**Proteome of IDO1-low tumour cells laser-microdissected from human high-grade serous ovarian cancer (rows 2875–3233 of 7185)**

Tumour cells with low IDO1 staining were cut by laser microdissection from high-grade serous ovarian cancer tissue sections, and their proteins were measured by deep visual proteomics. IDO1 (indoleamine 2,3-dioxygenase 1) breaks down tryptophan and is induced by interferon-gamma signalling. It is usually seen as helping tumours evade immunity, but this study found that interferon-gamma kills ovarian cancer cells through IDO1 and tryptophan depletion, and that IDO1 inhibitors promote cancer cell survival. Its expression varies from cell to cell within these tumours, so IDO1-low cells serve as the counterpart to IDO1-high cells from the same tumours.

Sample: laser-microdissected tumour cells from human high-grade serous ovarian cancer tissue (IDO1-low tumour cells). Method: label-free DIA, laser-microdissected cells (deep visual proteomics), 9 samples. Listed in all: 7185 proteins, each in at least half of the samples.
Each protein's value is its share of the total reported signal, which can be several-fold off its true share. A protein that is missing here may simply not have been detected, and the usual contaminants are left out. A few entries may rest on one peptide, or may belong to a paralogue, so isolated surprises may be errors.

Small ribosomal subunit protein mS22 (MRPS22): 52 ppm; ATP-dependent RNA helicase SUPV3L1, mitochondrial (SUPV3L1): 52 ppm; Protein spinster homolog 1 (SPNS1): 52 ppm; Transthyretin (TTR): 52 ppm; Acetoacetyl-CoA synthetase (AACS): 52 ppm; Histone deacetylase complex subunit SAP130 (SAP130): 52 ppm; Phospholipase B-like 1 (PLBD1): 52 ppm; HCLS1-binding protein 3 (HS1BP3): 52 ppm; Clustered mitochondria protein homolog (CLUH): 52 ppm; Maleylacetoacetate isomerase (GSTZ1): 52 ppm.
Exosome complex component RRP46 (EXOSC5): 52 ppm; Protein farnesyltransferase/geranylgeranyltransferase type-1 subunit alpha (FNTA): 52 ppm; Collagen alpha-1(VI) chain (COL6A1): 52 ppm; Serine/threonine-protein kinase 24 (STK24): 51 ppm; Plasminogen receptor (KT) (PLGRKT): 51 ppm; Multifunctional methyltransferase subunit TRM112-like protein (TRMT112): 51 ppm; Mitochondrial import receptor subunit TOM5 homolog (TOMM5): 51 ppm; Lysophospholipid acyltransferase 5 (LPCAT3): 51 ppm; Dynein axonemal assembly factor 5 (DNAAF5): 51 ppm; Gamma-tubulin complex component 2 (TUBGCP2): 51 ppm.
N(4)-(beta-N-acetylglucosaminyl)-L-asparaginase (AGA): 51 ppm; Translocator protein (TSPO): 51 ppm; Ribonuclease P protein subunit p29 (POP4): 51 ppm; Neutrophil gelatinase-associated lipocalin (LCN2): 51 ppm; FHF complex subunit HOOK-interacting protein 2B (FHIP2B): 51 ppm; Dimethyladenosine transferase (DIMT1): 51 ppm; Cellular tumor antigen p53 (TP53): 51 ppm; Histidine--tRNA ligase, mitochondrial (HARS2): 51 ppm; EPM2A-interacting protein 1 (EPM2AIP1): 51 ppm; RNA polymerase-associated protein CTR9 homolog (CTR9): 51 ppm.
Eukaryotic translation initiation factor 2D (EIF2D): 51 ppm; Collagen alpha-2(IV) chain (COL4A2): 51 ppm; Ankyrin repeat domain-containing protein 17 (ANKRD17): 51 ppm; Antiviral innate immune response receptor RIG-I (RIGI): 51 ppm; 2'-5'-oligoadenylate synthase 2 (OAS2): 51 ppm; Golgi SNAP receptor complex member 1 (GOSR1): 51 ppm; WW domain-binding protein 2 (WBP2): 51 ppm; Golgi phosphoprotein 3-like (GOLPH3L): 51 ppm; Glycine amidinotransferase, mitochondrial (GATM): 51 ppm; PRKC apoptosis WT1 regulator protein (PAWR): 51 ppm.
Nuclear receptor corepressor 1 (NCOR1): 51 ppm; Protein S100-A16 (S100A16): 51 ppm; Phosducin-like protein 3 (PDCL3): 51 ppm; Small ribosomal subunit protein uS9m (MRPS9): 51 ppm; Rho GDP-dissociation inhibitor 2 (ARHGDIB): 51 ppm; Protein VAC14 homolog (VAC14): 51 ppm; Tubulin polymerization-promoting protein family member 3 (TPPP3): 51 ppm; Integrin alpha-V (ITGAV): 50 ppm; p21-activated protein kinase-interacting protein 1 (PAK1IP1): 50 ppm; Pre-mRNA-processing factor 17 (CDC40): 50 ppm.
Zinc finger C3HC-type protein 1 (ZC3HC1): 50 ppm; Retinol dehydrogenase 14 (RDH14): 50 ppm; Receptor expression-enhancing protein 3 (REEP3): 50 ppm; Heme-binding protein 2 (HEBP2): 50 ppm; Structural maintenance of chromosomes protein 2 (SMC2): 50 ppm; ATP-dependent DNA helicase Q5 (RECQL5): 50 ppm; Signal transducer and activator of transcription 5A (STAT5A): 50 ppm; Sec1 family domain-containing protein 1 (SCFD1): 50 ppm; CD166 antigen (ALCAM): 50 ppm; c-Myc-binding protein (MYCBP): 50 ppm.
Poly(A) RNA polymerase, mitochondrial (MTPAP): 50 ppm; NADH dehydrogenase [ubiquinone] 1 alpha subcomplex subunit 12 (NDUFA12): 50 ppm; Nuclear cap-binding protein subunit 3 (NCBP3): 50 ppm; Small ribosomal subunit protein mS26 (MRPS26): 50 ppm; Zinc finger protein 354C (ZNF354C): 50 ppm; RasGAP-activating-like protein 1 (RASAL1): 50 ppm; Protein transport protein Sec24B (SEC24B): 50 ppm; Polyadenylate-binding protein 3 (PABPC3): 50 ppm; Complement component C9 (C9): 50 ppm; Protein dpy-30 homolog (DPY30): 50 ppm.
Heat shock protein beta-6 (HSPB6): 50 ppm; Thioredoxin reductase 2, mitochondrial (TXNRD2): 50 ppm; Serine/threonine-protein kinase A-Raf (ARAF): 50 ppm; Translation initiation factor eIF2B subunit alpha (EIF2B1): 50 ppm; Dedicator of cytokinesis protein 1 (DOCK1): 50 ppm; Target of Myb1 membrane trafficking protein (TOM1): 50 ppm; N-terminal kinase-like protein (SCYL1): 50 ppm; Ras-responsive element-binding protein 1 (RREB1): 50 ppm; Protein kinase C iota type (PRKCI): 50 ppm; Probable bifunctional dTTP/UTP pyrophosphatase/methyltransferase protein (ASMTL): 50 ppm.
Pre-rRNA-processing protein TSR1 homolog (TSR1): 50 ppm; Suppressor of SWI4 1 homolog (PPAN): 50 ppm; Apoptosis-associated speck-like protein containing a CARD (PYCARD): 50 ppm; Protein SCO1 homolog, mitochondrial (SCO1): 50 ppm; Phosphatidylinositol 5-phosphate 4-kinase type-2 alpha (PIP4K2A): 50 ppm; MAP7 domain-containing protein 1 (MAP7D1): 50 ppm; Small ribosomal subunit protein mS38 (AURKAIP1): 50 ppm; RNA-binding protein 33 (RBM33): 50 ppm; Hexokinase-2 (HK2): 50 ppm; Ubiquitin-associated domain-containing protein 2 (UBAC2): 50 ppm.
Tyrosine-protein phosphatase non-receptor type 1 (PTPN1): 50 ppm; NADPH-dependent 3-demethoxyubiquinone 3-hydroxylase, mitochondrial (COQ7): 50 ppm; Prenylated Rab acceptor protein 1 (RABAC1): 50 ppm; Nuclear cap-binding protein subunit 2 (NCBP2): 50 ppm; Tropomodulin-3 (TMOD3): 50 ppm; Glucocorticoid modulatory element-binding protein 2 (GMEB2): 49 ppm; Oxidation resistance protein 1 (OXR1): 49 ppm; Mitotic spindle assembly checkpoint protein MAD1 (MAD1L1): 49 ppm; Serine/threonine-protein phosphatase 6 regulatory subunit 3 (PPP6R3): 49 ppm; UPF0598 protein C8orf82 (C8orf82): 49 ppm.
Ras-related protein Rap-2c (RAP2C): 49 ppm; Adaptin ear-binding coat-associated protein 1 (NECAP1): 49 ppm; Transmembrane protein 245 (TMEM245): 49 ppm; Histone chaperone ASF1A (ASF1A): 49 ppm; Transcriptional enhancer factor TEF-1 (TEAD1): 49 ppm; Sorting nexin-18 (SNX18): 49 ppm; Protein CMSS1 (CMSS1): 49 ppm; Sulfiredoxin-1 (SRXN1): 49 ppm; NADH dehydrogenase [ubiquinone] 1 alpha subcomplex assembly factor 4 (NDUFAF4): 49 ppm; Ribonuclease P protein subunit p30 (RPP30): 49 ppm.
Rhotekin (RTKN): 49 ppm; Inosine triphosphate pyrophosphatase (ITPA): 49 ppm; Beta-mannosidase (MANBA): 49 ppm; Protein Hook homolog 1 (HOOK1): 49 ppm; Integrator complex subunit 6 (INTS6): 49 ppm; Small integral membrane protein 20 (SMIM20): 49 ppm; SH2/SH3 adapter protein NCK1 (NCK1): 49 ppm; Prostaglandin E synthase 2 (PTGES2): 49 ppm; Cyclin-dependent kinase 7 (CDK7): 49 ppm; Mitochondrial fission 1 protein (FIS1): 49 ppm.
FYVE and coiled-coil domain-containing protein 1 (FYCO1): 49 ppm; Desmin (DES): 49 ppm; Integrator complex subunit 4 (INTS4): 49 ppm; ATP synthase F(0) complex subunit k, mitochondrial (ATP5MK): 49 ppm; Charged multivesicular body protein 4a (CHMP4A): 49 ppm; Cytoplasmic protein NCK2 (NCK2): 49 ppm; Protein AAR2 homolog (AAR2): 49 ppm; RNA demethylase ALKBH5 (ALKBH5): 49 ppm; Lysophosphatidylserine lipase ABHD12 (ABHD12): 49 ppm; ATP-dependent DNA helicase DDX31 (DDX31): 49 ppm.
Conserved oligomeric Golgi complex subunit 6 (COG6): 49 ppm; Receptor tyrosine-protein kinase erbB-4 (ERBB4): 49 ppm; Ribosome biogenesis protein NOP53 (NOP53): 49 ppm; tRNA (guanine(27)-N(2))-dimethyltransferase (TRMT1L): 49 ppm; Syntaxin-binding protein 2 (STXBP2): 49 ppm; Transcription factor 20 (TCF20): 48 ppm; Nitric oxide synthase-interacting protein (NOSIP): 48 ppm; Transcription factor JunD (JUND): 48 ppm; Alpha-L-iduronidase (IDUA): 48 ppm; Outer mitochondrial transmembrane helix translocase (ATAD1): 48 ppm.
EMILIN-1 (EMILIN1): 48 ppm; Ribosome biogenesis protein BMS1 homolog (BMS1): 48 ppm; Histone acetyltransferase type B catalytic subunit (HAT1): 48 ppm; Phosphoglucomutase-like protein 5 (PGM5): 48 ppm; Constitutive coactivator of PPAR-gamma-like protein 2 (FAM120C): 48 ppm; DGAT1/2-independent enzyme synthesizing storage lipids (TMEM68): 48 ppm; N-terminal Xaa-Pro-Lys N-methyltransferase 1 (NTMT1): 48 ppm; Spermatid perinuclear RNA-binding protein (STRBP): 48 ppm; Zinc finger and BTB domain-containing protein 10 (ZBTB10): 48 ppm; Lipid droplet-regulating VLDL assembly factor AUP1 (AUP1): 48 ppm.
Glutamine synthetase (GLUL): 48 ppm; Nestin (NES): 48 ppm; ATP synthase F(0) complex subunit j, mitochondrial (ATP5MJ): 48 ppm; Sharpin (SHARPIN): 48 ppm; Patatin-like phospholipase domain-containing protein 6 (PNPLA6): 48 ppm; Signal peptidase complex subunit 3 (SPCS3): 48 ppm; Sulfite oxidase, mitochondrial (SUOX): 48 ppm; General transcription factor 3C polypeptide 5 (GTF3C5): 48 ppm; Melanoma inhibitory activity protein 2 (MIA2): 48 ppm; Deoxycytidine kinase (DCK): 48 ppm.
U5 small nuclear ribonucleoprotein TSSC4 (TSSC4): 48 ppm; Melanoma-associated antigen 4 (MAGEA4): 48 ppm; Tensin-3 (TNS3): 48 ppm; DNA (cytosine-5)-methyltransferase 3A (DNMT3A): 48 ppm; Adenosine 5'-monophosphoramidase HINT1 (HINT1): 48 ppm; Maestro heat-like repeat-containing protein family member 1 (MROH1): 48 ppm; Histone deacetylase complex subunit SAP30L (SAP30L): 48 ppm; Myeloid cell nuclear differentiation antigen (MNDA): 48 ppm; Amyloid-beta precursor protein (APP): 48 ppm; Ras-related protein Rab-22A (RAB22A): 48 ppm.
Receptor-type tyrosine-protein phosphatase beta (PTPRB): 48 ppm; Delta-aminolevulinic acid dehydratase (ALAD): 48 ppm; Inter-alpha-trypsin inhibitor heavy chain H4 (ITIH4): 48 ppm; Pre-mRNA-splicing factor ISY1 homolog (ISY1): 48 ppm; tRNA N6-adenosine threonylcarbamoyltransferase (OSGEP): 48 ppm; Dynein axonemal intermediate chain 4 (DNAI4): 48 ppm; Thyroid receptor-interacting protein 11 (TRIP11): 47 ppm; RNA-binding protein 5 (RBM5): 47 ppm; Ribonucleases P/MRP protein subunit POP1 (POP1): 47 ppm; MMS19 nucleotide excision repair protein homolog (MMS19): 47 ppm.
Kunitz-type protease inhibitor 2 (SPINT2): 47 ppm; Dephospho-CoA kinase domain-containing protein (DCAKD): 47 ppm; Kinesin-like protein KIF11 (KIF11): 47 ppm; Enoyl-CoA hydratase domain-containing protein 3, mitochondrial (ECHDC3): 47 ppm; Arginine/serine-rich protein PNISR (PNISR): 47 ppm; Mitochondrial intermediate peptidase (MIPEP): 47 ppm; Galectin-related protein (LGALSL): 47 ppm; Sorting nexin-9 (SNX9): 47 ppm; Protein wntless homolog (WLS): 47 ppm; Ornithine aminotransferase, mitochondrial (OAT): 47 ppm.
General transcription factor IIF subunit 1 (GTF2F1): 47 ppm; Shiftless antiviral inhibitor of ribosomal frameshifting protein (SHFL): 47 ppm; Elongator complex protein 3 (ELP3): 47 ppm; Conserved oligomeric Golgi complex subunit 4 (COG4): 47 ppm; Small ribosomal subunit protein mS39 (PTCD3): 47 ppm; Mediator of RNA polymerase II transcription subunit 15 (MED15): 47 ppm; Protein SCAF11 (SCAF11): 47 ppm; Protein PALS2 (PALS2): 47 ppm; Arginyl-tRNA--protein transferase 1 (ATE1): 47 ppm; Ribonucleoside-diphosphate reductase subunit M2 B (RRM2B): 47 ppm.
Peroxisomal acyl-coenzyme A oxidase 3 (ACOX3): 47 ppm; Vacuolar protein sorting-associated protein 28 homolog (VPS28): 47 ppm; Large ribosomal subunit protein uL1m (MRPL1): 47 ppm; GPALPP motifs-containing protein 1 (GPALPP1): 47 ppm; Pre-mRNA-processing factor 39 (PRPF39): 47 ppm; Large ribosomal subunit protein eL19 (RPL19): 47 ppm; MICOS complex subunit MIC13 (MICOS13): 47 ppm; Huntingtin-interacting protein 1 (HIP1): 47 ppm; Regulation of nuclear pre-mRNA domain-containing protein 2 (RPRD2): 47 ppm; Cysteine-rich protein 1 (CRIP1): 47 ppm.
BTB/POZ domain-containing protein KCTD5 (KCTD5): 47 ppm; Uncharacterized protein encoded by LINC01600 (LINC01600): 47 ppm; Probable ATP-dependent RNA helicase DHX35 (DHX35): 47 ppm; Peptidylprolyl isomerase domain and WD repeat-containing protein 1 (PPWD1): 47 ppm; Uroporphyrinogen decarboxylase (UROD): 47 ppm; Diphosphomevalonate decarboxylase (MVD): 47 ppm; Protein HTATIP2 (HTATIP2): 47 ppm; Serine/threonine-protein kinase 3 (STK3): 47 ppm; ELKS/Rab6-interacting/CAST family member 1 (ERC1): 47 ppm; NEDD8-activating enzyme E1 regulatory subunit (NAE1): 47 ppm.
Adenylyl cyclase-associated protein 2 (CAP2): 47 ppm; Charged multivesicular body protein 4c (CHMP4C): 47 ppm; DNA-binding protein RFX5 (RFX5): 47 ppm; Dachshund homolog 1 (DACH1): 47 ppm; Poly(A)-specific ribonuclease PARN (PARN): 47 ppm; Probable ribosome biogenesis protein RLP24 (RSL24D1): 47 ppm; Reticulocalbin-3 (RCN3): 47 ppm; Pyruvate carboxylase, mitochondrial (PC): 47 ppm; Syntaxin-binding protein 3 (STXBP3): 47 ppm; Telomeric repeat-binding factor 2-interacting protein 1 (TERF2IP): 47 ppm.
Cytoplasmic dynein 1 light intermediate chain 1 (DYNC1LI1): 47 ppm; RNA exonuclease 4 (REXO4): 46 ppm; Serine/threonine-protein kinase PAK 4 (PAK4): 46 ppm; Glutamate--cysteine ligase catalytic subunit (GCLC): 46 ppm; Disintegrin and metalloproteinase domain-containing protein 17 (ADAM17): 46 ppm; Carbonic anhydrase 1 (CA1): 46 ppm; V-type proton ATPase subunit S1 (ATP6AP1): 46 ppm; HEAT repeat-containing protein 3 (HEATR3): 46 ppm; DNA repair protein complementing XP-C cells (XPC): 46 ppm; Voltage-dependent calcium channel subunit alpha-2/delta-4 (CACNA2D4): 46 ppm.
Heparin cofactor 2 (SERPIND1): 46 ppm; Protein BRICK1 (BRK1): 46 ppm; 5'-AMP-activated protein kinase subunit gamma-1 (PRKAG1): 46 ppm; Inactive hydroxysteroid dehydrogenase-like protein 1 (HSDL1): 46 ppm; Gamma-soluble NSF attachment protein (NAPG): 46 ppm; Rho-related GTP-binding protein RhoG (RHOG): 46 ppm; Adaptin ear-binding coat-associated protein 2 (NECAP2): 46 ppm; Mesoderm induction early response protein 1 (MIER1): 46 ppm; Leucine--tRNA ligase, mitochondrial (LARS2): 46 ppm; Echinoderm microtubule-associated protein-like 3 (EML3): 46 ppm.
Lanosterol synthase (LSS): 46 ppm; Exocyst complex component 6B (EXOC6B): 46 ppm; Formin-binding protein 1-like (FNBP1L): 46 ppm; Proton-coupled zinc antiporter SLC30A9, mitochondrial (SLC30A9): 46 ppm; Golgi-resident adenosine 3',5'-bisphosphate 3'-phosphatase (BPNT2): 46 ppm; NF-kappa-B inhibitor alpha (NFKBIA): 46 ppm; Large ribosomal subunit protein mL49 (MRPL49): 46 ppm; Bromodomain-containing protein 2 (BRD2): 46 ppm; Protein HID1 (HID1): 46 ppm; Carboxypeptidase D (CPD): 46 ppm.
Ubiquitin-related modifier 1 (URM1): 46 ppm; DNA-directed RNA polymerases I, II, and III subunit RPABC1 (POLR2E): 46 ppm; Large ribosomal subunit protein mL39 (MRPL39): 46 ppm; GTPase KRas (KRAS): 46 ppm; Myc box-dependent-interacting protein 1 (BIN1): 46 ppm; CCAAT/enhancer-binding protein beta (CEBPB): 46 ppm; Gastrotropin (FABP6): 46 ppm; Plasma membrane calcium-transporting ATPase 1 (ATP2B1): 46 ppm; Integrator complex subunit 11 (INTS11): 46 ppm; Serine/threonine-protein phosphatase 5 (PPP5C): 46 ppm.
Ataxin-7-like protein 3B (ATXN7L3B): 46 ppm; PAX3- and PAX7-binding protein 1 (PAXBP1): 46 ppm; START domain-containing protein 10 (STARD10): 46 ppm; CXXC-type zinc finger protein 1 (CXXC1): 46 ppm; Nipped-B-like protein (NIPBL): 46 ppm; Myosin light chain kinase, smooth muscle (MYLK): 46 ppm; Rab GTPase-binding effector protein 2 (RABEP2): 46 ppm; DNA methyltransferase 1-associated protein 1 (DMAP1): 46 ppm; Procollagen-lysine,2-oxoglutarate 5-dioxygenase 2 (PLOD2): 46 ppm; Probable cysteine--tRNA ligase, mitochondrial (CARS2): 46 ppm.
Zinc finger protein RFP (TRIM27): 46 ppm; Conserved oligomeric Golgi complex subunit 7 (COG7): 46 ppm; Replication factor C subunit 3 (RFC3): 46 ppm; Phosphomannomutase 2 (PMM2): 46 ppm; PHD finger protein 6 (PHF6): 46 ppm; Heparan sulfate 2-O-sulfotransferase 1 (HS2ST1): 46 ppm; PSME3-interacting protein (PSME3IP1): 46 ppm; Importin subunit alpha-7 (KPNA6): 46 ppm; Vitamin K epoxide reductase complex subunit 1-like protein 1 (VKORC1L1): 45 ppm; Adenylyltransferase and sulfurtransferase MOCS3 (MOCS3): 45 ppm.
5'-3' exoribonuclease 1 (XRN1): 45 ppm; Serine/threonine-protein kinase Chk2 (CHEK2): 45 ppm; GRIP and coiled-coil domain-containing protein 2 (GCC2): 45 ppm; Proteasomal ATPase-associated factor 1 (PAAF1): 45 ppm; RNA-binding protein 3 (RBM3): 45 ppm; Pre-mRNA-splicing regulator WTAP (WTAP): 45 ppm; E3 ubiquitin-protein ligase CBL (CBL): 45 ppm; DNA-3-methyladenine glycosylase (MPG): 45 ppm; RNA-binding protein 27 (RBM27): 45 ppm; E3 ubiquitin-protein ligase RNF25 (RNF25): 45 ppm.
DnaJ homolog subfamily B member 6 (DNAJB6): 45 ppm; Histone-lysine N-methyltransferase EHMT2 (EHMT2): 45 ppm; Cytosolic arginine sensor for mTORC1 subunit 1 (CASTOR1): 45 ppm; Uncharacterized protein C1orf226 (C1orf226): 45 ppm; Coilin (COIL): 45 ppm; Exportin-T (XPOT): 45 ppm; Mitogen-activated protein kinase kinase kinase 3 (MAP3K3): 45 ppm; Exonuclease 3'-5' domain-containing protein 2 (EXD2): 45 ppm; Muscleblind-like protein 1 (MBNL1): 45 ppm; Mini-chromosome maintenance complex-binding protein (MCMBP): 45 ppm.
Prenylcysteine oxidase 1-like (PCYOX1L): 45 ppm; Superkiller complex protein 2 (SKIC2): 45 ppm; Vacuolar protein sorting-associated protein 4A (VPS4A): 45 ppm; Unconventional myosin-XVIIIa (MYO18A): 45 ppm; Transmembrane protein 65 (TMEM65): 45 ppm; Glutaredoxin-1 (GLRX): 45 ppm; Bcl2-associated agonist of cell death (BAD): 45 ppm; Prolyl 4-hydroxylase subunit alpha-2 (P4HA2): 45 ppm; ATP-binding cassette sub-family F member 2 (ABCF2): 45 ppm; Ubiquitin-protein ligase E3C (UBE3C): 45 ppm.
Beta/gamma crystallin domain-containing protein 1 (CRYBG1): 45 ppm; Zinc finger and BTB domain-containing protein 11 (ZBTB11): 45 ppm; tRNA-dihydrouridine(47) synthase [NAD(P)(+)]-like (DUS3L): 45 ppm; Arginine/serine-rich coiled-coil protein 2 (RSRC2): 45 ppm; 2-iminobutanoate/2-iminopropanoate deaminase (RIDA): 45 ppm; MYND-type zinc finger-containing chromatin reader ZMYND8 (ZMYND8): 45 ppm; NmrA-like family domain-containing protein 1 (NMRAL1): 45 ppm; Survival of motor neuron-related-splicing factor 30 (SMNDC1): 45 ppm; Coiled-coil domain-containing protein 90B, mitochondrial (CCDC90B): 45 ppm; Coiled-coil domain-containing protein 9 (CCDC9): 45 ppm.
Tropomodulin-1 (TMOD1): 45 ppm; Target of EGR1 protein 1 (TOE1): 45 ppm; Small ribosomal subunit protein mS31 (MRPS31): 45 ppm; Geranylgeranyl transferase type-1 subunit beta (PGGT1B): 45 ppm; Sulfhydryl oxidase 1 (QSOX1): 45 ppm; Condensin complex subunit 1 (NCAPD2): 44 ppm; HLA class I histocompatibility antigen, C alpha chain (HLA-C): 44 ppm; Cartilage-associated protein (CRTAP): 44 ppm; High mobility group protein 20A (HMG20A): 44 ppm; Bifunctional arginine demethylase and lysyl-hydroxylase JMJD6 (JMJD6): 44 ppm.
Thimet oligopeptidase (THOP1): 44 ppm; Protein PAT1 homolog 1 (PATL1): 44 ppm; Death-associated protein-like 1 (DAPL1): 44 ppm; Syntaxin-5 (STX5): 44 ppm; Zinc finger protein-like 1 (ZFPL1): 44 ppm; Angio-associated migratory cell protein (AAMP): 44 ppm; Peroxisomal targeting signal 1 receptor (PEX5): 44 ppm; Reticulophagy regulator 2 (RETREG2): 44 ppm; DnaJ homolog subfamily C member 13 (DNAJC13): 44 ppm; A-kinase anchor protein 8 (AKAP8): 44 ppm.
Mitochondrial chaperone BCS1 (BCS1L): 44 ppm; Serpin B8 (SERPINB8): 44 ppm; Paraneoplastic antigen Ma3 (PNMA3): 44 ppm; Exosome complex component RRP41 (EXOSC4): 44 ppm; 2-hydroxyacyl-CoA lyase 2 (ILVBL): 44 ppm; Ubiquitin domain-containing protein UBFD1 (UBFD1): 44 ppm; Protein cornichon homolog 4 (CNIH4): 44 ppm; Stimulator of interferon genes protein (STING1): 44 ppm; 2-oxoadipate dehydrogenase complex component E1 (DHTKD1): 44 ppm.